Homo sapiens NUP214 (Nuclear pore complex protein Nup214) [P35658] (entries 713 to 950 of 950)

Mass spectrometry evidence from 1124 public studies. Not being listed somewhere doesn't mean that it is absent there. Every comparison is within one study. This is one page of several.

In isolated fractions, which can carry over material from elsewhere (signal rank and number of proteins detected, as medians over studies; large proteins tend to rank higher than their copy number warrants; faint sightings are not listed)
BV-173 cells, cell surface | no. 530 of 2500 (1 study)
SEM cells, cell surface | no. 520 of 2400 (1 study)
fibroblasts, organelles (Homo sapiens with Murine respirovirus) | no. 880 of 6700 (1 study)
RPMI 8226 cells, cell surface | no. 650 of 3400 (1 study)
U2OS cells, chromatin | no. 760 of 4400 (2 studies, 620 to 890)
BEL-1 cells, cell surface | no. 560 of 2300 (1 study)
AMO-1 cells, cell surface | no. 620 of 2600 (1 study)
U2OS cells, microtubule-enriched residue | no. 650 of 2800 (1 study)
TOM-1 cells, cell surface | no. 610 of 2300 (1 study)
HEK293T cells, REEP5-positive ER membrane vesicles | no. 770 of 3700 (1 study)
MDA-MB-231 cells, nucleus | no. 920 of 4600 (1 study)
SU-DHL-5 cells, chromatin | no. 800 of 3400 (1 study)
HEK293 cells, nucleoplasm | no. 800 of 3400 (1 study)
K562 cells, lysosomes | no. 850 of 3700 (1 study)
PNT2 cells, membranes | no. 790 of 3000 (1 study)
HEK293F cells, nucleus | no. 1000 of 5100 (1 study)
HCT116 cells, nucleus | no. 800 of 2700 (3 studies, 140 to 1100)
L363 cells, cell surface | no. 880 of 3000 (1 study)
naive pluripotent stem cells, chromatin | no. 1300 of 5600 (1 study)
engineered vascular tissue, ECM-enriched extract (guanidine) | no. 1500 of 7800 (1 study)
HEK293 cells, soluble fraction | no. 1200 of 4300 (1 study)
iPSC-derived cardiac fibroblast matrix, decellularized extracellular matrix | no. 1400 of 5700 (1 study)
HEK293 cells, mitochondria | no. 1700 of 6900 (3 studies, 780 to 1900)
HEK293T cells, microsomes | no. 1600 of 6400 (1 study)
glioblastoma cells, mitochondria-associated membranes | no. 1800 of 7500 (1 study)
LS1034 cells, culture medium | no. 1700 of 5700 (1 study)
engineered vascular tissue, soluble extract | no. 2300 of 8100 (1 study)

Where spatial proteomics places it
nucleus | U2OS cells, NCI-H1568 cells, NCI-H1975 cells, NCI-H727 cells, Flp-In 293 cells, SGBS preadipocytes, THP-1 cells, CFBE41o- cells

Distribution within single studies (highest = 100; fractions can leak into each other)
RS4;11 cells cell surface 100, SEM cells cell surface 82, EBV B lymphoblastoid cells cell surface 69, BV-173 cells cell surface 69, down to REH cells cell surface 24
OCI-AML2 cells 100, OCI-AML3 cells 99, MOLM-13 cells 93, SD-1 cells 91, down to ME-1 cells 50
A375 cells 100, G-361 cells 84, RPMI-7951 cells 81, SH-4 cells 57, down to SK-MEL-1 cells 43
U2OS cells 100, RPE1 cells 97, HEK293T cells 88, HCT116 cells 54
K562 cells 100, SK-MEL-147 cells 50, BLM cells 47, NCI-H1975 cells 42, down to Jurkat cells 27
Panc 10.05 cells 100, MIA PaCa-2 cells 78, AsPC-1 cells 62, HPAC cells 60, down to SW1990 cells 53
K562 cells 100, MOLM-16 cells 31, NOMO-1 cells 28
fractions of HEK293T cells: REEP5-positive ER membrane vesicles 100, whole 52, microsomes 43

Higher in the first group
human BT-549 breast cancer cells vs human MCF-10A breast epithelial cells | BT-549 triple-negative breast cancer cells vs non-tumorigenic MCF-10A cells | 1.8× (n=9)
urea-soluble insoluble fraction of human HEK293 cells transfected with huntingtin exon 1 constructs | Httex1 72Q vs Httex1 16Q | 3× (n=3)
urea-soluble insoluble fraction of human HEK293 cells transfected with huntingtin exon 1 constructs | Httex1 72Q-GFP vs GFP alone | 2.1× (n=3)
human imBMEP-A immortalized bone marrow erythroid progenitor cells | day 7 vs day 0 of differentiation | 1.5× (n=8)
small extracellular vesicles from the supernatant of human iPSC-derived astrocytes | JC polyomavirus infection (day 14) vs mock infection | 1.8× (n=4)
small extracellular vesicles from the supernatant of human iPSC-derived astrocytes | JC polyomavirus infection (day 21) vs mock infection | 2× (n=4)
small extracellular vesicles from the supernatant of human iPSC-derived astrocytes | JC polyomavirus infection (day 28) vs mock infection | 2.2× (n=4)
human K029A melanoma cells | chronic BRAF-inhibitor resistant vs parental, both DMSO-treated | 1.5× (n=3)
lysosomes isolated by Lyso-IP from human K562 CRISPRi cells (total lysosomal extract) | ATP6V1E1 knockdown vs non-targeting control | 1.4× (n=3)
liver tissue from patients with hepatocellular carcinoma | hepatocellular carcinoma tumor vs adjacent non-tumor tissue | 2.2× (n=124)
human MDA-MB-231 breast cancer cells vs human MCF-10A breast epithelial cells | MDA-MB-231 triple-negative breast cancer cells vs non-tumorigenic MCF-10A cells | 1.5× (n=9)
human MDA-MB-231BR breast cancer cells | Plasmax vs DMEM culture medium | quantified only in Plasmax (n=3)
human PaTu-8902 pancreatic cancer cells | 5 uM brequinar (7 days) vs DMSO | 1.4× (n=3)
human SW620 colorectal cancer cells | oxaliplatin vs untreated, both with OGT knockdown | 2.5× (n=3)

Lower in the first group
human 22Rv1 prostate cancer cells vs human RWPE-1 benign prostate epithelial cells | 22Rv1 prostate cancer cells vs benign RWPE-1 cells, both in MEM | 1.6× (n=3)
human A549 lung carcinoma cells (lysate) | actinomycin D + nutlin-3a vs untreated | 2.5× (n=3)
human cerebral organoids derived from stem cells | day 70 vs day 0 of differentiation | 1.3× (n=4)
human cerebral organoids derived from stem cells | day 120 vs day 0 of differentiation | 1.4× (n=4)
primary chronic lymphocytic leukemia B cells from peripheral blood of patients, cultured ex vivo | 12 h after BCR stimulation vs before stimulation | 1.6× (n=6)
primary chronic lymphocytic leukemia B cells from peripheral blood of patients, cultured ex vivo | 48 h after BCR stimulation vs before stimulation | 1.8× (n=6)
primary chronic lymphocytic leukemia B cells from peripheral blood of patients, cultured ex vivo | 96 h after BCR stimulation vs before stimulation | 1.5× (n=6)
10-week cortical organoids differentiated from human induced pluripotent stem cells vs human induced pluripotent stem cells (UCLiOO017-A-1 line) | cortical organoids (IDMA medium) vs undifferentiated iPSCs | 2.7× (n=3)
10-week cortical organoids differentiated from human induced pluripotent stem cells vs human induced pluripotent stem cells (UCLiOO017-A-1 line) | cortical organoids (BrainPhys medium) vs undifferentiated iPSCs | 16× (n=3)
human HEK293T cells | MG132 vs DMSO in cysteine-free medium | 1.6× (n=4)
human induced pluripotent stem cells undergoing hepatogenic differentiation | day 12 of hepatogenic differentiation vs day 0 undifferentiated | 1.9× (n=4)
human induced pluripotent stem cells undergoing hepatogenic differentiation | day 12 of HC3X differentiation vs day 0 undifferentiated | 2.3× (n=4)
human induced pluripotent stem cells undergoing hepatogenic differentiation | day 20 of HC3X differentiation vs day 0 undifferentiated | 2.5× (n=4)
human HFFF-TERT telomerase-immortalised foreskin fibroblasts | MVA infection (8 h) vs mock-infected | 1.6× (n=2)
human HFFF-TERT telomerase-immortalised foreskin fibroblasts | MVA infection (12 h) vs mock-infected | 1.7× (n=2)
human HFFF-TERT telomerase-immortalised foreskin fibroblasts | MVA infection (18 h) vs mock-infected | 1.9× (n=2)
human hTERT RPE-1 retinal pigment epithelial cells | ionizing radiation-induced senescence vs proliferating cells | 1.5× (n=4)
induced hepatocytes differentiated from human iPSCs in culture vs human induced pluripotent stem cells | induced hepatocytes vs iPSCs, both control | 1.7× (n=5)
human hiPSC-derived Ngn2-induced neurons vs human hiPSCs | Ngn2-induced neurons (18 days) vs hiPSCs | 1.7× (n=2)
H9 human embryonic stem cells differentiating into induced neurons by NGN2 induction | day 2 vs day 0 of neuronal differentiation | 1.3× (n=2)
H9 human embryonic stem cells differentiating into induced neurons by NGN2 induction | day 10 vs day 0 of neuronal differentiation | 1.4× (n=2)
human iPSC-derived NGN2-induced glial-free excitatory neurons (igNeurons) differentiated from iPSCs | 9 days of differentiation vs undifferentiated iPSCs | 1.6× (n=3)
human iPSC-derived NGN2-induced glial-free excitatory neurons (igNeurons) differentiated from iPSCs | day 40 neurons vs undifferentiated iPSCs | 3.4× (n=3)
human iPSC-derived cells carrying doxycycline-inducible NGN2, cultured feeder-free | day 7 of neuronal induction vs undifferentiated iPSCs | 1.7× (n=3)
human iPSC-derived cells carrying doxycycline-inducible NGN2, cultured feeder-free | day 14 of neuronal induction vs undifferentiated iPSCs | 1.9× (n=3)
human induced pluripotent stem cells 201B7 vs human dermal fibroblasts HDF1388 in culture | iPSC 201B7 vs parental dermal fibroblasts | 5.1× (n=3)
human iPSC-derived cardiomyocytes | day 60 vs day 5 of maturation, wild type | 1.9× (n=3)
human iPSC-derived cardiomyocytes | day 60 vs day 5 of maturation, cTnC D65A mutant | 2.4× (n=3)
human KOLF2.1J iPSCs differentiated into neurons in culture | day 10 of neuronal differentiation vs undifferentiated iPSCs | 1.7× (n=5)
human KOLF2.1J iPSCs differentiated into neurons in culture | day 14 of neuronal differentiation vs undifferentiated iPSCs | 1.9× (n=5)
human KOLF2.1J iPSCs differentiated into neurons in culture | day 21 of neuronal differentiation vs undifferentiated iPSCs | 2.1× (n=5)
human KOLF2.1J iPSCs differentiated into neurons in culture | day 28 of neuronal differentiation vs undifferentiated iPSCs | 2.8× (n=5)
human Ff-I01 iPSCs differentiated into hepatocyte-like cells in 2D culture | day 13 of differentiation vs day 0 iPSCs | 1.4× (n=3)
human Ff-I01 iPSCs differentiated into hepatocyte-like cells in 2D culture | day 21 of differentiation vs day 0 iPSCs | 1.7× (n=3)
human Jurkat T cells | C646 (20 µM) vs DMSO | 3.5× (n=3)
surgically resected lung tissue from lung adenocarcinoma patients | lung adenocarcinoma vs matched adjacent normal lung | 5.2× (n=22)
monocyte-derived myeloid cells from healthy human blood donors vs monocytes from healthy human blood donors | M1 macrophages vs monocytes | 1.8× (n=3)
primary human myotubes differentiated in culture from skeletal muscle myoblasts in serum-free medium | IGF1 supplementation vs none, day 8 of differentiation | 1.8× (n=4)
primary human myotubes differentiated in culture from skeletal muscle myoblasts in serum-free medium | IGF1 supplementation vs none, day 10 of differentiation | 2.1× (n=4)
human PANC-1 pancreatic cancer cells | PRLX-93936 (500 nM, 6 h) vs DMSO | 3.7× (n=2)
human PANC-1 pancreatic cancer cells | PRLX-93936 (500 nM, 10 h) vs DMSO | 4.4× (n=3)
human ReNcell neural stem cells differentiated into neurons | day 18 vs day 0 of neuronal induction, 3D culture | 1.3× (n=2)
human WI-38 fibroblast cells | aging vs control | 1.5×

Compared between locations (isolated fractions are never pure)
cortical brain tissue of healthy adult humans | isolated cerebral vessels vs bulk cortical tissue | 5.1× higher (n=4)
Homo sapiens cultured cells | nucleus vs cytoplasm in mock-infected cells | 17× higher (n=4)
Homo sapiens foreskin fibroblasts | nuclear vs cytoplasmic fraction, mock-infected | 9.6× higher (n=3)
Homo sapiens | HCT116 vs HCT15 cells, both with BSA vehicle | 2× lower (n=6)
Homo sapiens HEK293F cells | nuclear fraction vs cytoplasmic fraction | 7.5× higher (n=4)
Homo sapiens | HUVECs vs iPSCs | 2× lower (n=3)
Homo sapiens iPSC-derived cortical neurons | neurites vs somata, wild-type ZNF804A | 1.9× lower (n=5)
Homo sapiens | RKO cells vs iPSCs | 1.4× higher (n=3)

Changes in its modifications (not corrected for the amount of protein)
S1023 phosphorylation (P35658): human A549-ACE2 cells | SARS-CoV-2 infection (24 h) vs mock | 3.4× higher (n=3)
S1023 phosphorylation (P35658): human cardiac myocytes (HCM) in culture | 10% serum (10 min) vs untreated | 2.6× higher (n=4)
S1023 phosphorylation (P35658): human D425 medulloblastoma cells | Prostetin (250 nM, 1 h) vs DMSO, both stimulated with bFGF | 1.5× lower (n=3)
S1023 phosphorylation (P35658): human DLD-1 cells | 10% serum (10 min) vs untreated | 2.4× higher (n=4)
S1023 phosphorylation (P35658): human HaCaT cells | 10% serum (10 min) vs untreated | 3.3× higher (n=4)
S1023 phosphorylation (P35658): human HCT116 cells | Salmonella infection for 2 h vs 30 min | 1.6× lower (n=3)
S1023 phosphorylation (P35658): left ventricle myocardium of adult humans | advanced heart failure vs non-failing control | 1.9× lower (n=8)
S1023 phosphorylation (P35658): human ML-1 cells | 10% serum (10 min) vs untreated | 5.5× higher (n=4)
S1023 phosphorylation (P35658): human RPE1 epithelial cells | DYRK1B-SFB overexpression (doxycycline, 36 h) vs DYRK1B control line | 1.5× higher (n=2)
S1023 phosphorylation (P35658): differentiated human SGBS adipocytes at day 12 | 2 µM rosiglitazone vs solvent control | 12× higher (n=4)
S1023 phosphorylation (P35658): CMAS knockout THP-1 macrophages stimulated with LPS | lipid-tethered Siglec-9 glycopolypeptide vs vehicle, both with LPS for 5 min | 1.3× higher (n=3)
S1081 phosphorylation (P35658): human RPE1 epithelial cells | DYRK1B-SFB overexpression (doxycycline, 36 h) vs DYRK1B control line | 1.5× higher (n=2)
S1081 phosphorylation (P35658): human SW-480 colorectal adenocarcinoma cells | LB-100 (4 µM, 12 h) vs untreated | 3.7× higher (n=4)
S1081 phosphorylation (P35658): human U251 glioblastoma cells | 10 µM ALGERNON (72 h) vs untreated | 1.7× higher (n=4)
S1087 phosphorylation (P35658): human HepG2 cells | 10% serum (10 min) vs untreated | 39× lower (n=4)
S1185 phosphorylation (P35658): human BL-2 Burkitt lymphoma cells | 30 min anti-IgM stimulation vs unstimulated, both with DMSO solvent | 1.6× higher (n=2)
S1272 phosphorylation (P35658): human BT-474 cells | 10% serum (10 min) vs untreated | 97× higher (n=4)
S1272 phosphorylation (P35658): human HepG2 cells | 10% serum (10 min) vs untreated | 70× higher (n=4)
S1272 phosphorylation (P35658): human SU-DHL-4 cells | additional 10% serum (10 min) vs untreated | 180× lower (n=4)
S1275 phosphorylation (P35658): human ML-1 cells | 10% serum (10 min) vs untreated | 30× lower (n=4)
S1354 phosphorylation (P35658): human BL-2 Burkitt lymphoma cells | 30 min anti-IgM stimulation vs unstimulated, both with DMSO solvent | 3.6× higher (n=2)
S1356 phosphorylation (P35658): human PANC-1 pancreatic carcinoma cells | vvDD-IL2 vaccinia virus infection vs mock | 1.8× higher (n=4)
S1963 phosphorylation (P35658): human cardiac myocytes (HCM) in culture | 10% serum (10 min) vs untreated | 1.9× higher (n=4)
S1963 phosphorylation (P35658): FACS-sorted erythroid cells from in vitro differentiation of human CD34+ hematopoietic stem and progenitor cells | orthochromatic stage vs polychromatophilic stage | 2.5× lower (n=4)
S1963 phosphorylation (P35658): human pluripotent stem cells differentiating into cerebral organoids | 8 days vs 0 min of differentiation | 1.3× lower (n=4)
S1985 and/or S2002 phosphorylation (P35658): human OVCAR5 ovarian cancer cells | cisplatin for 24 h vs untreated, V5-CT45 cells | 1.8× higher (n=4)
S430 phosphorylation (P35658): human BL-2 Burkitt lymphoma cells | 30 min anti-IgM stimulation vs unstimulated, both with DMSO solvent | 1.6× lower (n=2)
S430 phosphorylation (P35658): human BT-474 cells | 10% serum (10 min) vs untreated | 2× lower (n=4)
S430 phosphorylation (P35658): human cardiac myocytes (HCM) in culture | 10% serum (10 min) vs untreated | 70× lower (n=4)
S430 phosphorylation (P35658): human DLD-1 cells | 10% serum (10 min) vs untreated | 140× lower (n=4)
S430 phosphorylation (P35658): human NCI-H358 lung cancer cells | MRTX1257 (24 h) vs DMSO | 2.2× higher (n=4)
S430 phosphorylation (P35658): human HaCaT cells | 10% serum (10 min) vs untreated | 1.6× lower (n=4)
S430 phosphorylation (P35658): human MIA PaCa-2 cells | 10% serum (10 min) vs untreated | 330× lower (n=4)
S430 phosphorylation (P35658): human ML-1 cells | 10% serum (10 min) vs untreated | 2.2× lower (n=4)
S430 phosphorylation (P35658): human OVCAR5 ovarian cancer cells | cisplatin for 24 h vs untreated, V5-CT45 cells | 2× higher (n=4)
S430 phosphorylation (P35658): human SW-480 colorectal adenocarcinoma cells | LB-100 (4 µM, 12 h) vs untreated | 1.8× lower (n=4)
S430 phosphorylation (P35658): human WM239a melanoma cells stably transfected with empty vector | 100 nM trametinib (2 h) vs DMSO | 4.2× higher (n=4)
S433 phosphorylation (P35658): human BL-2 Burkitt lymphoma cells | 30 min anti-IgM stimulation vs unstimulated, both with DMSO solvent | 1.4× higher (n=2)
S433 phosphorylation (P35658): human BT-474 cells | 10% serum (10 min) vs untreated | 1.6× higher (n=4)
S433 phosphorylation (P35658): human coronary artery endothelial cells in culture | VEGFA (15 min) vs untreated | 2.7× higher (n=4)
S433 phosphorylation (P35658): human D425 medulloblastoma cells | bFGF (50 ng/ml, 5 min) vs PBS, both with DMSO pretreatment | 1.9× higher (n=3)
S433 phosphorylation (P35658): human D425 medulloblastoma cells | bFGF (50 ng/ml, 5 min) vs PBS, both with Prostetin pretreatment | 2.2× higher (n=3)
S433 phosphorylation (P35658): human NCI-H358 lung cancer cells | MRTX1257 (24 h) vs DMSO | 1.5× lower (n=4)
S433 phosphorylation (P35658): human foreskin fibroblast HFF-1 cells | monkeypox virus infection (24 h) vs mock | 2.3× higher (n=5)
S433 phosphorylation (P35658): human Jurkat T cells | activation for 15 min vs unstimulated | 2.2× higher (n=3)
S433 phosphorylation (P35658): human Jurkat T cells | activation for 6 h vs unstimulated | 1.8× higher (n=3)
S433 phosphorylation (P35658): human OVCAR5 ovarian cancer cells | cisplatin for 24 h vs untreated, V5-CT45 cells | 3× higher (n=4)
S433 phosphorylation (P35658): differentiated human SGBS adipocytes at day 12 vs human SGBS preadipocytes | differentiated adipocytes (solvent) vs preadipocytes | 1.8× lower (n=4)
S433 and/or T437 phosphorylation (P35658): human HMEC-1 microvascular endothelial cells | calcium ionophore-derived EVs (30 min) vs PBS | 1.6× higher (n=3)
S462 phosphorylation (P35658): human HaCaT cells | 10% serum (10 min) vs untreated | 2.5× higher (n=4)
S537 phosphorylation (P35658): human BL-2 Burkitt lymphoma cells | 30 min anti-IgM stimulation vs unstimulated, both with DMSO solvent | 1.9× higher (n=2)
S537 phosphorylation (P35658): human BT-474 cells | 10% serum (10 min) vs untreated | 4.9× higher (n=4)
S537 phosphorylation (P35658): human cardiac myocytes (HCM) in culture | 10% serum (10 min) vs untreated | 3.5× higher (n=4)
S537 phosphorylation (P35658): human DLD-1 cells | 10% serum (10 min) vs untreated | 5.2× higher (n=4)
S537 phosphorylation (P35658): human HaCaT cells | 10% serum (10 min) vs untreated | 9.7× higher (n=4)
S537 phosphorylation (P35658): human HepG2 cells | 10% serum (10 min) vs untreated | 2.9× higher (n=4)
S537 phosphorylation (P35658): human ML-1 cells | 10% serum (10 min) vs untreated | 33× higher (n=4)
S610 phosphorylation (P35658): human BT-474 cells | 10% serum (10 min) vs untreated | 4.1× higher (n=4)
S610 phosphorylation (P35658): human cardiac myocytes (HCM) in culture | 10% serum (10 min) vs untreated | 3.9× higher (n=4)
S610 phosphorylation (P35658): human DLD-1 cells | 10% serum (10 min) vs untreated | 7.9× higher (n=4)
S610 phosphorylation (P35658): human HaCaT cells | 10% serum (10 min) vs untreated | 12× higher (n=4)
S610 phosphorylation (P35658): human HepG2 cells | 10% serum (10 min) vs untreated | 3.6× higher (n=4)
S610 phosphorylation (P35658): human ML-1 cells | 10% serum (10 min) vs untreated | 100× higher (n=4)
S631 phosphorylation (P35658): human BT-474 cells | 10% serum (10 min) vs untreated | 3.3× higher (n=4)
S631 phosphorylation (P35658): human cardiac myocytes (HCM) in culture | 10% serum (10 min) vs untreated | 17× higher (n=4)
S631 phosphorylation (P35658): human DLD-1 cells | 10% serum (10 min) vs untreated | 3.7× higher (n=4)
S631 phosphorylation (P35658): human ML-1 cells | 10% serum (10 min) vs untreated | 6.5× higher (n=4)
S646 phosphorylation (P35658): human BL-2 Burkitt lymphoma cells | 30 min anti-IgM stimulation vs unstimulated, both with DMSO solvent | 2.5× higher (n=2)
S646 phosphorylation (P35658): human cardiac myocytes (HCM) in culture | 10% serum (10 min) vs untreated | 2.4× higher (n=4)
S646 phosphorylation (P35658): human NCI-H358 lung cancer cells | MRTX1257 (24 h) vs DMSO | 1.5× lower (n=4)
S646 phosphorylation (P35658): human HCT116 cells | Salmonella infection (30 min) vs uninfected | 2× higher (n=3)
S646 phosphorylation (P35658): human OVCAR5 ovarian cancer cells | cisplatin for 24 h vs untreated, V5 control cells | 1.9× lower (n=4)
S646 phosphorylation (P35658): human retinal pigment epithelial cells | okadaic acid vs untreated | 1.6× higher (n=3)
S646 phosphorylation (P35658): human SW-480 colorectal adenocarcinoma cells | LB-100 (4 µM, 12 h) vs untreated | 1.8× higher (n=4)
S646 phosphorylation (P35658): human U251 glioblastoma cells | 10 µM ALGERNON (72 h) vs untreated | 1.6× higher (n=4)
S651 phosphorylation (P35658): human PANC-1 pancreatic carcinoma cells | vvDD-IL2 vaccinia virus infection vs mock | 1.3× higher (n=4)
S651 phosphorylation (P35658): human retinal pigment epithelial cells | okadaic acid vs untreated | 2.2× higher (n=3)
S651 phosphorylation (P35658): human RPE1 epithelial cells | DYRK1B-SFB overexpression (doxycycline, 36 h) vs DYRK1B control line | 1.7× higher (n=2)
S657 phosphorylation (P35658): human HaCaT cells | 10% serum (10 min) vs untreated | 1.5× lower (n=4)
S657 phosphorylation (P35658): human foreskin fibroblast HFF-1 cells | monkeypox virus infection (24 h) vs mock | 2.3× higher (n=5)
S657 phosphorylation (P35658): human retinal pigment epithelial cells | USP7 inhibitor (2 h) vs untreated | 1.5× higher (n=3)
S657 phosphorylation (P35658): human retinal pigment epithelial cells | USP7 inhibitor (4 h) vs untreated | 1.6× higher (n=2)
S657 phosphorylation (P35658): human retinal pigment epithelial cells | okadaic acid vs untreated | 2.1× higher (n=3)
S657 phosphorylation (P35658): human RPE-1 retinal pigment epithelial cells | DYRK1A(WT)-SFB overexpression vs parental | 4.2× higher (n=4)
S657 phosphorylation (P35658): human RPE-1 retinal pigment epithelial cells | kinase-dead DYRK1A(K188R)-SFB vs wild-type DYRK1A-SFB overexpression | 4.5× lower (n=4)
S678 phosphorylation (P35658): human HCT116 cells | Salmonella infection (30 min) vs uninfected | 1.7× lower (n=3)
S678 phosphorylation (P35658): human Jurkat T cells | activation for 6 h vs unstimulated | 2.1× higher (n=3)
S678 phosphorylation (P35658): human RPE1 epithelial cells | DYRK1B-SFB overexpression (doxycycline, 36 h) vs DYRK1B control line | 2.2× lower (n=2)
S678 phosphorylation (P35658): differentiated human SGBS adipocytes at day 12 vs human SGBS preadipocytes | differentiated adipocytes (solvent) vs preadipocytes | quantified only in preadipocytes (n=4)
S683 phosphorylation (P35658): human BL-2 Burkitt lymphoma cells | 30 min anti-IgM stimulation vs unstimulated, both with DMSO solvent | 2.7× higher (n=2)
S927 phosphorylation (P35658): human PANC-1 pancreatic carcinoma cells | vvDD-IL2 vaccinia virus infection vs mock | 2.2× higher (n=4)
S931 phosphorylation (P35658): human PANC-1 pancreatic carcinoma cells | vvDD-IL2 vaccinia virus infection vs mock | 4.4× higher (n=4)
S940 phosphorylation (P35658): human retinal pigment epithelial cells | okadaic acid vs untreated | 1.5× lower (n=3)
S968 phosphorylation (P35658): human PANC-1 pancreatic carcinoma cells | vvDD-IL2 vaccinia virus infection vs mock | 2.2× higher (n=4)
S970 phosphorylation (P35658): human RPE-1 retinal pigment epithelial cells | DYRK1A(WT)-SFB overexpression vs parental | 1.4× lower (n=4)
S970 phosphorylation (P35658): human RPE-1 retinal pigment epithelial cells | kinase-dead DYRK1A(K188R)-SFB vs wild-type DYRK1A-SFB overexpression | 1.5× higher (n=4)
S974 phosphorylation (P35658): human BL-2 Burkitt lymphoma cells | 30 min anti-IgM stimulation vs unstimulated, both with DMSO solvent | 10× higher (n=2)
T1021 phosphorylation (P35658): human cardiac myocytes (HCM) in culture | 10% serum (10 min) vs untreated | 29× lower (n=4)
T1021 phosphorylation (P35658): human DLD-1 cells | 10% serum (10 min) vs untreated | 8.8× higher (n=4)
T1021 phosphorylation (P35658): human HaCaT cells | 10% serum (10 min) vs untreated | 6.7× higher (n=4)
T1021 phosphorylation (P35658): human HCT116 cells | Salmonella infection (30 min) vs uninfected | 15× higher (n=3)
T1021 phosphorylation (P35658): human HCT116 cells | Salmonella infection (2 h) vs uninfected | 5.9× higher (n=3)
T1021 phosphorylation (P35658): human HCT116 cells | Salmonella infection for 2 h vs 30 min | 3.2× lower (n=3)
T1021 phosphorylation (P35658): differentiated human SGBS adipocytes at day 12 | 2 µM rosiglitazone vs solvent control | 9.7× higher (n=4)
T1156 phosphorylation (P35658): human BL-2 Burkitt lymphoma cells | 30 min anti-IgM stimulation vs unstimulated, both with DMSO solvent | 1.9× lower (n=2)
T1156 phosphorylation (P35658): human BT-474 cells | 10% serum (10 min) vs untreated | 1.8× higher (n=4)
T1156 phosphorylation (P35658): human SW-480 colorectal adenocarcinoma cells | LB-100 (4 µM, 12 h) vs untreated | 2.1× higher (n=4)
T1203 phosphorylation (P35658): human cardiac myocytes (HCM) in culture | 10% serum (10 min) vs untreated | 6.6× higher (n=4)
T1203 phosphorylation (P35658): human DLD-1 cells | 10% serum (10 min) vs untreated | 1.7× higher (n=4)
T1203 phosphorylation (P35658): human ML-1 cells | 10% serum (10 min) vs untreated | 3.5× higher (n=4)
T1312 phosphorylation (P35658): human MIA PaCa-2 pancreatic cancer cells | MRTX1257 (24 h) vs DMSO | 1.4× lower (n=4)
T1358 phosphorylation (P35658): human BL-2 Burkitt lymphoma cells | 30 min anti-IgM stimulation vs unstimulated, both with DMSO solvent | 1.6× higher (n=2)
T1375 phosphorylation (P35658): human BL-2 Burkitt lymphoma cells | 30 min anti-IgM stimulation vs unstimulated, both with DMSO solvent | 3.2× higher (n=2)
T434 phosphorylation (P35658): human A549-ACE2 cells | SARS-CoV-2 infection (24 h) vs mock | 8× higher (n=3)
T434 phosphorylation (P35658): human PANC-1 pancreatic carcinoma cells | vvDD-IL2 vaccinia virus infection vs mock | 1.4× higher (n=4)
T437 phosphorylation (P35658): human BL-2 Burkitt lymphoma cells | 30 min anti-IgM stimulation vs unstimulated, both with DMSO solvent | 1.7× higher (n=2)
T437 phosphorylation (P35658): human BT-474 cells | 10% serum (10 min) vs untreated | 1.6× higher (n=4)
T437 phosphorylation (P35658): human coronary artery endothelial cells in culture | VEGFA (15 min) vs untreated | 3× higher (n=4)
T437 phosphorylation (P35658): human NCI-H358 lung cancer cells | MRTX1257 (24 h) vs DMSO | 1.5× lower (n=4)
T437 phosphorylation (P35658): human Jurkat T cells | activation for 6 h vs unstimulated | 2.1× higher (n=3)
T437 phosphorylation (P35658): human MCF-7 breast cancer cells | FGF4 (1 h) vs untreated | 1.8× higher (n=3)
T437 phosphorylation (P35658): human OVCAR5 ovarian cancer cells | cisplatin for 24 h vs untreated, V5 control cells | 2.1× higher (n=4)
T437 phosphorylation (P35658): human OVCAR5 ovarian cancer cells | cisplatin for 24 h vs untreated, V5-CT45 cells | 2.6× higher (n=4)
T437 phosphorylation (P35658): differentiated human SGBS adipocytes at day 12 vs human SGBS preadipocytes | differentiated adipocytes (solvent) vs preadipocytes | 2.2× lower (n=4)
T437 phosphorylation (P35658): human skin-derived mast cells cultured from skin | SCF (8 min) vs untreated | 8.2× higher (n=3)
T437 phosphorylation (P35658): human skin-derived mast cells cultured from skin | SCF (30 min) vs untreated | 6.2× higher (n=3)
T437 phosphorylation (P35658): human skin-derived mast cells cultured from foreskin tissue | SCF (8 min) vs untreated | 8.2× higher (n=3)
T437 phosphorylation (P35658): human skin-derived mast cells cultured from foreskin tissue | SCF (30 min) vs untreated | 6.2× higher (n=3)
T437 phosphorylation (P35658): human pluripotent stem cells differentiating into cerebral organoids | 8 days vs 0 min of differentiation | 1.4× lower (n=4)
T437 phosphorylation (P35658): human WM239a melanoma cells stably expressing BRAF V600E | trametinib (1 µM, 2 h) vs DMSO | 2.1× lower (n=4)
T533 phosphorylation (P35658): human BT-474 cells | 10% serum (10 min) vs untreated | 2.7× higher (n=4)
T533 phosphorylation (P35658): human cardiac myocytes (HCM) in culture | 10% serum (10 min) vs untreated | 2.6× higher (n=4)
T533 phosphorylation (P35658): human ML-1 cells | 10% serum (10 min) vs untreated | 7.3× higher (n=4)
T670 phosphorylation (P35658): human Jurkat T cells | activation for 6 h vs unstimulated | 1.6× higher (n=3)
T670 phosphorylation (P35658): human OVCAR5 ovarian cancer cells | cisplatin for 24 h vs untreated, V5-CT45 cells | quantified only in CT45 cisplatin 24h (n=4)
T670 and/or S678 phosphorylation (P35658): orthotopic xenograft tumours of human HPAF-II pancreatic cancer cells in NSG mice | ETC-159 (56 h) vs vehicle | 1.6× lower (n=5)
Y1145 phosphotyrosine (P35658): human TMD8 lymphoma cells expressing BTK | pirtobrutinib vs DMSO in wild-type BTK cells | 1.7× lower (n=2)